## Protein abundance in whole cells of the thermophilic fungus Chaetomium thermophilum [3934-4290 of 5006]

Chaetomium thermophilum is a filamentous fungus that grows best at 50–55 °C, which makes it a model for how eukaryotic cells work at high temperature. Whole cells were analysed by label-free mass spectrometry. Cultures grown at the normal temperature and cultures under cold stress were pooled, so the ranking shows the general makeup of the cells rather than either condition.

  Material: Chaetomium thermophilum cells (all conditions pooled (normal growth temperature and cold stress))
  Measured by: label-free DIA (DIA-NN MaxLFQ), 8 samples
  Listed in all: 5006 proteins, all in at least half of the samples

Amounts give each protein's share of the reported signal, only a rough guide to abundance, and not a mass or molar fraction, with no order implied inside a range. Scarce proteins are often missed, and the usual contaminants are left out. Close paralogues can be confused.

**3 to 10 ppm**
  aguA, Alpha-glucuronidase
  CTHT_0000060, AB hydrolase-1 domain-containing protein
  CTHT_0000090, Sulfhydryl oxidase
  CTHT_0000180, Cytochrome c oxidase-like protein
  CTHT_0000420, DNA helicase
  CTHT_0000460, AB hydrolase-1 domain-containing protein
  CTHT_0000910, Peptide hydrolase
  CTHT_0000920, Protein BTN
  CTHT_0001280, Alkaline phosphatase
  CTHT_0001310, Uncharacterized protein
  CTHT_0001550, Putative ubiquitin fusion degradation protein
  CTHT_0001780, [histone H3]-trimethyl-L-lysine(9) demethylase
  CTHT_0001880, Uncharacterized protein
  CTHT_0002150, HIT-type domain-containing protein
  CTHT_0002420, Uncharacterized protein
  CTHT_0002620, Uncharacterized protein
  CTHT_0002750, histidine kinase
  CTHT_0002970, Glutathione S-transferase kappa
  CTHT_0003070, Putative checkpoint protein
  CTHT_0003150, Hydrolase-like protein
  CTHT_0003450, Zinc finger domain-containing protein
  CTHT_0004010, AAA+ ATPase domain-containing protein
  CTHT_0004110, Brl1/Brr6 domain-containing protein
  CTHT_0004780, Phosphatidylinositol N-acetylglucosaminyltransferase subunit H conserved domain-containing protein
  CTHT_0004940, SPX domain-containing protein
  CTHT_0005100, Uncharacterized protein
  CTHT_0005170, Uncharacterized protein
  CTHT_0005730, arginyltransferase
  CTHT_0005980, Putative fatty acid binding protein
  CTHT_0006050, Putative cytokinesis protein
  CTHT_0006220, Uncharacterized protein
  CTHT_0006270, Sugar phosphate transporter domain-containing protein
  CTHT_0006390, Uncharacterized protein
  CTHT_0006630, Uncharacterized protein
  CTHT_0006890, CDP diacylglycerol-inositol 3-phosphatidyltransferase-like protein
  CTHT_0007030, BZIP domain-containing protein
  CTHT_0007200, Putative peroxisomal membrane protein
  CTHT_0007580, Uncharacterized protein
  CTHT_0007610, Transcription initiation factor TFIID subunit 10
  CTHT_0008590, ER membrane protein complex subunit 7 beta-sandwich domain-containing protein
  CTHT_0008690, Pre-rRNA processing protein
  CTHT_0009450, Putative origin recognition complex protein
  CTHT_0009480, Uncharacterized protein
  CTHT_0009710, Uncharacterized protein
  CTHT_0009840, Uncharacterized protein
  CTHT_0009850, Uncharacterized protein
  CTHT_0010090, Calcium-channel protein CCH1
  CTHT_0010410, TPR domain protein
  CTHT_0010420, pyruvate, water dikinase
  CTHT_0010710, Uncharacterized protein
  CTHT_0011180, Zinc finger domain-containing protein
  CTHT_0011200, Peroxisomal membrane protein PEX16
  CTHT_0011410, CCD97-like C-terminal domain-containing protein
  CTHT_0011470, 2-deoxy-D-gluconate 3-dehydrogenase-like protein
  CTHT_0011480, Dehydrogenase-like protein
  CTHT_0011510, Uncharacterized protein
  CTHT_0011810, Kinetochore protein Sos7 coiled-coil domain-containing protein
  CTHT_0011820, S-adenosyl-L-methionine-dependent methyltransferase
  CTHT_0011830, Major facilitator superfamily (MFS) profile domain-containing protein
  CTHT_0011930, Pre-mRNA-splicing factor 38B
  CTHT_0012150, ABC1 atypical kinase-like domain-containing protein
  CTHT_0012320, Uncharacterized protein
  CTHT_0012400, Phospholipid-binding protein
  CTHT_0012600, Uncharacterized protein
  CTHT_0012650, Uncharacterized protein
  CTHT_0012710, Magnesium transporter
  CTHT_0013080, UBX domain-containing protein 2
  CTHT_0013160, Putative WD repeat protein
  CTHT_0013190, Pre-mRNA-splicing factor 38
  CTHT_0013770, ER lumen protein-retaining receptor
  CTHT_0014250, non-specific serine/threonine protein kinase
  CTHT_0014330, Mitochondrial pyruvate carrier
  CTHT_0014460, Cytochrome c oxidase assembly protein COX16, mitochondrial
  CTHT_0014960, Transcriptional activator
  CTHT_0015320, Centromere protein X
  CTHT_0015490, Putative lipoate-protein ligase A
  CTHT_0015750, Glutamate decarboxylase
  CTHT_0015870, GDP-Man:Man(3)GlcNAc(2)-PP-Dol alpha-1,2-mannosyltransferase
  CTHT_0015920, Chromatin modification-related protein EAF3
  CTHT_0016110, Putative pathway-specific nitrogen regulator protein
  CTHT_0016390, Putative N-acetylglucosaminyl-phosphatidylinositol protein
  CTHT_0016450, Uncharacterized protein
  CTHT_0016510, Uncharacterized protein
  CTHT_0016790, Putative DNA-binding protein
  CTHT_0017890, Autophagy-related protein 28
  CTHT_0018240, Protoheme IX farnesyltransferase, mitochondrial
  CTHT_0018340, Nitrate reductase [NADPH]
  CTHT_0018490, C3H1-type domain-containing protein
  CTHT_0018550, MPN domain-containing protein
  CTHT_0018770, WSC domain-containing protein
  CTHT_0018920, C3H1-type domain-containing protein
  CTHT_0019490, Monooxygenase-like protein
  CTHT_0019560, DNA replication complex GINS protein PSF3
  CTHT_0019870, Uncharacterized protein
  CTHT_0020110, Anaphase-promoting complex-like protein
  CTHT_0020240, Uncharacterized protein
  CTHT_0020800, Mannan endo-1,6-alpha-mannosidase
  CTHT_0021090, Putative chaperone protein
  CTHT_0021110, Putative solute:hydrogen antiporter protein
  CTHT_0021590, Xylanolytic transcriptional activator regulatory domain-containing protein
  CTHT_0021780, Uncharacterized protein
  CTHT_0022100, Mannose 6-phosphate receptor-like protein
  CTHT_0022180, Uncharacterized protein
  CTHT_0022440, Aurora kinase
  CTHT_0022550, SUN domain-containing protein
  CTHT_0022670, DUF788 domain-containing protein
  CTHT_0022700, Zn(2)-C6 fungal-type domain-containing protein
  CTHT_0023000, C2H2-type domain-containing protein
  CTHT_0023010, GH16 domain-containing protein
  CTHT_0023070, DUF1770 domain-containing protein
  CTHT_0023180, Trafficking protein particle complex subunit
  CTHT_0023220, Autophagy-related protein 101
  CTHT_0023310, Uncharacterized protein
  CTHT_0023400, Serine/threonine-protein kinase Tel1
  CTHT_0023520, SET domain-containing protein
  CTHT_0023730, Nuclear speckle splicing regulatory protein 1 N-terminal domain-containing protein
  CTHT_0023830, Transcription factor Iwr1 domain-containing protein
  CTHT_0023850, Putative transcription initiation factor
  CTHT_0023880, CRIB domain-containing protein
  CTHT_0023920, Oxidoreductase-like protein
  CTHT_0024110, HTH CENPB-type domain-containing protein
  CTHT_0024680, Cysteine-rich interactor of PDZ three
  CTHT_0024770, Putative chromatin remodeling complex protein
  CTHT_0024920, Putative transcription factor
  CTHT_0025110, 3-oxoacyl-[acyl-carrier-protein] synthase
  CTHT_0025580, D3,D2-enoyl-CoA isomerase-like protein
  CTHT_0026320, Anaphase-promoting complex subunit 4
  CTHT_0026730, Uncharacterized protein
  CTHT_0026750, Autophagy-related protein 16 domain-containing protein
  CTHT_0026770, FHA domain-containing protein
  CTHT_0026920, Putative universal stress protein
  CTHT_0027200, Sodium/hydrogen exchanger
  CTHT_0027550, H/ACA ribonucleoprotein complex subunit NOP10
  CTHT_0027850, DUF4048 domain-containing protein
  CTHT_0027910, Protein BIG1
  CTHT_0028010, Wings apart-like protein C-terminal domain-containing protein
  CTHT_0028290, Small acidic protein
  CTHT_0028340, Putative specific transcriptional repressor protein
  CTHT_0028370, Uncharacterized protein
  CTHT_0028420, F-box domain-containing protein
  CTHT_0029070, Xylanolytic transcriptional activator regulatory domain-containing protein
  CTHT_0029190, Gal4-like Zn(II)2Cys6 binuclear cluster DNA-binding domain-containing protein
  CTHT_0029320, Anaphase-promoting complex-like protein
  CTHT_0029380, Uncharacterized protein
  CTHT_0029420, Helicase-like protein
  CTHT_0029530, Uncharacterized protein
  CTHT_0029610, Zn(2)-C6 fungal-type domain-containing protein
  CTHT_0029750, Uncharacterized protein
  CTHT_0030000, Mitochondrial fission 1 protein
  CTHT_0030010, Kinetochore protein Spc24
  CTHT_0030230, F-box domain-containing protein
  CTHT_0030320, Peroxisome assembly protein 12
  CTHT_0030810, Putative alpha-ketoglutarate-dependent protein
  CTHT_0031000, Glucanase
  CTHT_0031710, FAM50A/XAP5 C-terminal domain-containing protein
  CTHT_0032230, Uncharacterized protein
  CTHT_0032330, Putative sequence-specific DNA binding protein
  CTHT_0032750, Mitochondrial inner membrane protease subunit 2
  CTHT_0032760, Putative mitochondrial carrier protein
  CTHT_0032790, dolichyl-phosphate beta-glucosyltransferase
  CTHT_0032850, Oxidoreductase-like protein
  CTHT_0033260, Uncharacterized protein
  CTHT_0033630, Uncharacterized protein
  CTHT_0033660, Zn(2)-C6 fungal-type domain-containing protein
  CTHT_0033910, Putative amino acid sensor-independent protein
  CTHT_0034350, PCI domain-containing protein
  CTHT_0035280, Zinc finger domain-containing protein
  CTHT_0035300, Chitobiosyldiphosphodolichol beta-mannosyltransferase
  CTHT_0035330, Gpi-anchor transamidase-like protein
  CTHT_0036230, Transcriptional adapter 2
  CTHT_0036250, Ergosterol biosynthetic protein 28
  CTHT_0036340, Endo-chitosanase
  CTHT_0036390, Glycosyltransferase family 32 protein
  CTHT_0036400, Acyltransferase 3 domain-containing protein
  CTHT_0036570, Putative nucleotide-binding protein
  CTHT_0036940, Protein kinase domain-containing protein
  CTHT_0037230, Serine-threonine rich protein
  CTHT_0037730, Probable guanine deaminase
  CTHT_0038360, VASt domain-containing protein
  CTHT_0038660, Putative meiosis-specific protein
  CTHT_0038670, Cyclin-like domain-containing protein
  CTHT_0038960, FAR1 domain-containing protein
  CTHT_0039040, KRR1 small subunit processome component
  CTHT_0039050, Enoyl reductase (ER) domain-containing protein
  CTHT_0039180, Postreplication repair E3 ubiquitin-protein ligase RAD18
  CTHT_0039510, UBL3-like ubiquitin domain-containing protein
  CTHT_0040000, O-methyltransferase-like protein
  CTHT_0040110, Uncharacterized protein
  CTHT_0040230, WSC domain-containing protein
  CTHT_0040560, YTH domain-containing protein
  CTHT_0040600, Putative mRNA splicing protein
  CTHT_0040630, Ubiquitin-like protein ATG12
  CTHT_0040910, N-acetyltransferase-like protein
  CTHT_0041330, Alpha/beta hydrolase fold-3 domain-containing protein
  CTHT_0042150, alpha-1,2-Mannosidase
  CTHT_0042340, Uncharacterized protein
  CTHT_0042610, Putative rangtp-binding protein
  CTHT_0042960, Alpha-1,2-mannosidase-like protein
  CTHT_0043020, Piwi domain-containing protein
  CTHT_0043320, Uncharacterized protein
  CTHT_0043750, Mitochondrial chaperone BCS1
  CTHT_0043940, peptidylprolyl isomerase
  CTHT_0044070, Mediator of RNA polymerase II transcription subunit 13
  CTHT_0044530, Methyltransferase domain-containing protein
  CTHT_0044550, Uncharacterized protein
  CTHT_0044790, Zn(2)-C6 fungal-type domain-containing protein
  CTHT_0044950, Uncharacterized protein
  CTHT_0045030, 3-ketoacyl-CoA thiolase-like protein
  CTHT_0045720, Uncharacterized protein
  CTHT_0045840, Putative peroxisomal integral membrane protein
  CTHT_0046430, RRM domain-containing protein
  CTHT_0046700, Actin-like protein
  CTHT_0047630, Acyltransferase MbtK/IucB-like conserved domain-containing protein
  CTHT_0047640, Long-chain fatty-acid-CoA ligase-like protein
  CTHT_0047860, Uncharacterized protein
  CTHT_0047870, Putative heme-binding protein
  CTHT_0048190, NADH dehydrogenase [ubiquinone] 1 beta subcomplex subunit 9
  CTHT_0048290, Putative phosphatidylinositol 4,5-bisphosphate protein
  CTHT_0048320, Autophagy-related protein 9
  CTHT_0048340, AAA+ ATPase domain-containing protein
  CTHT_0048360, SPIN90/Ldb17 leucine-rich domain-containing protein
  CTHT_0048370, Phospholipid:diacylglycerol acyltransferase-like protein
  CTHT_0048400, Uncharacterized protein
  CTHT_0048560, Vacuolar protein 14 C-terminal Fig4-binding domain-containing protein
  CTHT_0048620, Uncharacterized protein
  CTHT_0048720, GPI transamidase-like protein
  CTHT_0048760, Ubiquitin carboxyl-terminal hydrolase-like protein
  CTHT_0048780, Integral membrane protein
  CTHT_0048850, Swiss Army Knife RNA repair protein HAD domain-containing protein
  CTHT_0049050, Putative ARF guanyl-nucleotide exchange factor
  CTHT_0049840, Calcium-transporting ATPase
  CTHT_0049920, Uncharacterized protein
  CTHT_0050120, Short-chain alcohol dehydrogenase-like protein
  CTHT_0050490, Transcription initiation factor TFIID-like protein
  CTHT_0050860, Autophagy protein 5
  CTHT_0050960, Aldehyde-forming enzyme-like protein
  CTHT_0050970, CCZ1/INTU/HSP4 first Longin domain-containing protein
  CTHT_0051770, Amidohydrolase-related domain-containing protein
  CTHT_0051830, HD/PDEase domain-containing protein
  CTHT_0052170, Uncharacterized protein
  CTHT_0052380, Putative sequence-specific DNA binding protein
  CTHT_0052660, DUF676 domain-containing protein
  CTHT_0052840, Putative mitochondrial carrier protein
  CTHT_0052890, ER membrane protein
  CTHT_0053210, Putative DNA repair protein
  CTHT_0053240, WD repeat-containing protein
  CTHT_0053560, DNA replication complex GINS protein SLD5
  CTHT_0053740, N-acetylglucosamine-induced protein 1
  CTHT_0053760, Chromatin modification-related protein
  CTHT_0054360, Hyphal anastamosis-8 protein
  CTHT_0054440, Putative mitochondrial ornithine carrier protein
  CTHT_0054660, Uncharacterized protein
  CTHT_0054800, RNA polymerase II holoenzyme cyclin-like subunit
  CTHT_0055000, MADS-box domain-containing protein
  CTHT_0055040, DUF3752 domain-containing protein
  CTHT_0055390, Zn(2)-C6 fungal-type domain-containing protein
  CTHT_0055750, Monooxygenase-like protein
  CTHT_0056020, gamma-glutamylcyclotransferase
  CTHT_0056280, protein-tyrosine-phosphatase
  CTHT_0056300, WDR5-like beta-propeller domain-containing protein
  CTHT_0056510, Peptide hydrolase
  CTHT_0056600, histone acetyltransferase
  CTHT_0056660, PWI domain-containing protein
  CTHT_0056700, Copper transport protein
  CTHT_0056710, Nudix hydrolase domain-containing protein
  CTHT_0056730, RING-type E3 ubiquitin transferase
  CTHT_0056770, Basic proline-rich protein
  CTHT_0056860, Ubiquitin carboxyl-terminal hydrolase
  CTHT_0056890, Putative ABC transporter protein
  CTHT_0056970, Uncharacterized protein
  CTHT_0057120, non-specific serine/threonine protein kinase
  CTHT_0057390, Autophagy-related protein
  CTHT_0057480, Uncharacterized protein
  CTHT_0057750, SWM histone demethylase complex-like protein
  CTHT_0057940, rRNA-processing protein
  CTHT_0058100, Kinesin-like protein KIP2
  CTHT_0058130, Peroxisomal membrane protein PEX13
  CTHT_0058500, Uncharacterized protein
  CTHT_0058600, Hydrolase-like protein
  CTHT_0059570, Myb-like domain-containing protein
  CTHT_0059770, Nitrogen regulatory protein areA GATA-like domain-containing protein
  CTHT_0060260, RRM domain-containing protein
  CTHT_0060300, Spc7 kinetochore protein domain-containing protein
  CTHT_0060360, SH3 domain-containing protein
  CTHT_0060520, J domain-containing protein
  CTHT_0060930, Yeast cell wall synthesis Kre9/Knh1-like N-terminal domain-containing protein
  CTHT_0060990, Tr-type G domain-containing protein
  CTHT_0061400, DUF1754-domain-containing protein
  CTHT_0061500, N-acetyltransferase domain-containing protein
  CTHT_0061650, GTPase-activating protein GYP7
  CTHT_0061800, Alpha-methylacyl-CoA racemase-like protein
  CTHT_0061840, Uncharacterized protein
  CTHT_0061910, non-specific serine/threonine protein kinase
  CTHT_0062000, Carrier protein flx1-like protein
  CTHT_0062200, ATP-binding cassette transporter protein YOR1-like protein
  CTHT_0062460, Flavoprotein domain-containing protein
  CTHT_0062480, Putative GTPase activating protein
  CTHT_0062790, RAD52 homolog
  CTHT_0063080, Uncharacterized protein
  CTHT_0063430, Cytochrome b-c1 complex subunit 8
  CTHT_0063630, RNI-like protein
  CTHT_0063910, WKF domain-containing protein
  CTHT_0064040, Uncharacterized protein
  CTHT_0064240, Isoamyl alcohol oxidase-like protein
  CTHT_0064420, Acetyltransferase-like protein
  CTHT_0064690, Beta-xylosidase C-terminal Concanavalin A-like domain-containing protein
  CTHT_0064800, FYVE-type domain-containing protein
  CTHT_0065040, Cysteine-type peptidase-like protein
  CTHT_0065110, WW domain-containing protein
  CTHT_0065190, P68 RBP/TagC-like beta-propeller domain-containing protein
  CTHT_0065240, E2 ubiquitin-conjugating enzyme
  CTHT_0065350, MARVEL domain-containing protein
  CTHT_0065590, PQ loop repeat protein
  CTHT_0065630, Spindle pole body component
  CTHT_0065640, Splicing factor YJU2
  CTHT_0065770, Carbohydrate kinase PfkB domain-containing protein
  CTHT_0066000, magnesium chelatase
  CTHT_0066020, Calcineurin-like phosphoesterase domain-containing protein
  CTHT_0066270, Alpha-taxilin-like protein
  CTHT_0066570, Putative N-terminal asparagine protein
  CTHT_0066990, Uncharacterized protein
  CTHT_0067110, Something about silencing protein 4 domain-containing protein
  CTHT_0067170, BAH domain-containing protein
  CTHT_0067370, Vacuolar fusion protein MON1
  CTHT_0067650, Phospholipid-transporting ATPase
  CTHT_0067690, Uncharacterized protein
  CTHT_0067830, Putative late golgi protein
  CTHT_0067880, Uncharacterized protein
  CTHT_0068020, RING-type E3 ubiquitin transferase
  CTHT_0068090, Reductase-like protein
  CTHT_0068340, Protein kinase domain-containing protein
  CTHT_0068360, J domain-containing protein
  CTHT_0069250, C2H2-type domain-containing protein
  CTHT_0069600, Zn(2)-C6 fungal-type domain-containing protein
  CTHT_0069660, Micro-fibrillar-associated protein 1 C-terminal domain-containing protein
  CTHT_0069690, SWR1-complex protein 5
  CTHT_0069770, CID domain-containing protein
  CTHT_0069930, Kinetochore-associated protein MTW1
  CTHT_0070120, UDENN domain-containing protein
  CTHT_0070130, Putative calcium ion binding protein
  CTHT_0070300, GPI ethanolamine phosphate transferase 2
  CTHT_0070510, Putative metal transporter protein
  CTHT_0070540, separase
  CTHT_0070900, Mitochondrial import inner membrane translocase subunit
  CTHT_0071130, Uncharacterized protein
  CTHT_0071740, Zinc finger domain-containing protein
  CTHT_0072160, Chitin synthase export chaperone
  CTHT_0072300, Phenol 2-monooxygenase-like protein
  CTHT_0072860, CwfJ domain-containing protein
  CTHT_0073650, Uncharacterized protein
  CTHT_0074370, BTB domain-containing protein
  CTHT_0074460, Uncharacterized protein
  CTHT_0074490, Uncharacterized protein
  MED19, Mediator of RNA polymerase II transcription subunit 19
  NCS6, Cytoplasmic tRNA 2-thiolation protein 1
  NTH1, Endonuclease III homolog
  PIF1, ATP-dependent DNA helicase PIF1